# Macaca mulatta ECHDC1 (Ethylmalonyl-CoA decarboxylase)

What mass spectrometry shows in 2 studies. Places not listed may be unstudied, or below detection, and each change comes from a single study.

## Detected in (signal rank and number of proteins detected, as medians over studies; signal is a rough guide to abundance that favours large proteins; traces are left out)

• skin of back | #430 of 5300 (1 study)
• facial skin | #360 of 3400 (1 study)
• thymus | #730 of 6800 (1 study)
• liver | #690 of 4900 (1 study)
• thyroid gland | #730 of 5000 (1 study)
• stomach | #1300 of 6600 (1 study)
• kidney | #1500 of 5900 (1 study)
• pancreas | #1500 of 5300 (1 study)
• lung | #1600 of 6200 (1 study)
• carotid artery | #1400 of 4500 (1 study)
• cecum | #1700 of 6500 (1 study)
• adrenal gland | #1900 of 7100 (1 study)
• seminal plasma | #960 of 1600 (1 study)
• ileocecum | #1700 of 5300 (1 study)
• duodenum | #1900 of 5900 (1 study)
• ovary | #1700 of 4400 (1 study)
• hypothalamus | #2100 of 6100 (1 study)
• spleen | #2200 of 6400 (1 study)
• femoral artery | #1700 of 3500 (1 study)
• fallopian tube | #2500 of 6400 (1 study)
• hippocampus | #2500 of 5800 (1 study)
• supramarginal gyrus | #2800 of 6200 (1 study)
• aortic arch | #2500 of 4800 (1 study)
• uterus | #2500 of 4800 (1 study)
• pituitary gland | #3400 of 7200 (1 study)
• superior temporal gyrus | #3400 of 6000 (1 study)